Lipidome of PTEN/TP53/CDKN2A/CDKN2B-knockout versus wild-type human brain organoids at one month

Human iPSCs were edited to lose PTEN, TP53 and the CDKN2A/CDKN2B locus, a combination common in glioblastoma, and then grown into brain organoids. CDKN2A encodes p16INK4a and p14ARF, and CDKN2B encodes p15INK4b. These proteins restrain cell-cycle entry through CDK4/6–RB and, for ARF, through p53. One-month-old mutant organoids were compared with wild-type organoids by positive-mode LC-MS lipidomics.

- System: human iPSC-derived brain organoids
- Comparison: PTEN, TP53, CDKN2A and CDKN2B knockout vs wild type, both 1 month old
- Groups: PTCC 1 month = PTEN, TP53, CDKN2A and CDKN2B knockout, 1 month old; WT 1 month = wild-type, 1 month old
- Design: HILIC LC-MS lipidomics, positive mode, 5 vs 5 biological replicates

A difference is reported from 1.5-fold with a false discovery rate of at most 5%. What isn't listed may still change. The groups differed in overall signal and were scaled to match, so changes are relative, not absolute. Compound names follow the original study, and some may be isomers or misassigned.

Of 177 compounds tested, 52 were higher and 12 lower in “PTCC 1 month” than in “WT 1 month”.

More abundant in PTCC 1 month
LPC 22:5: 6.5-fold; TG 58:7: 4.1-fold; LPC 20:5: 4-fold; TG 54:6: 3.9-fold; TG 56:2: 3.5-fold; LPC 20:4: 3.5-fold; LPC 22:6: 3.5-fold; TG 58:6: 3.4-fold; TG 54:1: 3.3-fold; TG 56:6: 3-fold; TG 56:9: 3-fold; TG 56:3: 2.9-fold; TG 54:4: 2.8-fold; LPC 20:3: 2.7-fold.
TG 48:3: 2.7-fold; TG 56:8: 2.7-fold; TG 54:2: 2.7-fold; TG 58:4: 2.7-fold; TG 58:8: 2.7-fold; TG 52:5: 2.6-fold; TG 58:9: 2.6-fold; TG 52:1: 2.5-fold; TG 56:7: 2.5-fold; TG 50:0: 2.5-fold; TG 54:3: 2.5-fold; TG 52:0: 2.4-fold; TG 58:10: 2.3-fold; TG 50:3: 2.3-fold.
TG 52:2: 2.3-fold; LPC 14:0: 2.3-fold; TG 58:5: 2.3-fold; TG 56:4: 2.3-fold; TG 50:1: 2.3-fold; TG 56:5: 2.2-fold; TG 54:7: 2.2-fold; TG 52:3: 2.2-fold; TG 56:1: 2.2-fold; TG 48:1: 2-fold; LPC 18:2: 2-fold; TG 50:2: 1.9-fold; TG 52:4: 1.9-fold; DG 34:1: 1.9-fold.
LPC 18:1: 1.9-fold; TG 48:2: 1.8-fold; TG 58:3: 1.7-fold; PC 40:8: 1.6-fold; DG 36:2: 1.6-fold; TG 50:4: 1.6-fold; Cer 18:1;O2/20:0: 1.6-fold; Cer 18:1;O2/22:1: 1.5-fold; PC 40:5: 1.5-fold; PC 38:7: 1.5-fold.

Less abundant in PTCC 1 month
PC O-34:3: 3.1-fold; Sphingosine: 2.6-fold; PC O-28:0: 2.5-fold; Sphinganine: 2.4-fold; PC O-30:1: 2.4-fold; PC O-32:1: 2.4-fold; PC O-32:2: 2.3-fold; PC O-36:5: 2.2-fold; PC O-34:2: 2.1-fold; PC O-36:2: 2.1-fold; PC O-36:3: 2-fold; PC O-34:1: 2-fold.

Triacylglycerols dominate the increases, together with polyunsaturated lysophosphatidylcholines (LPC 22:5, 20:5, 20:4, 22:6). The decreases are mostly ether-linked phosphatidylcholines such as PC O-34:3, PC O-32:1 and PC O-34:1, alongside the sphingoid bases sphingosine and sphinganine.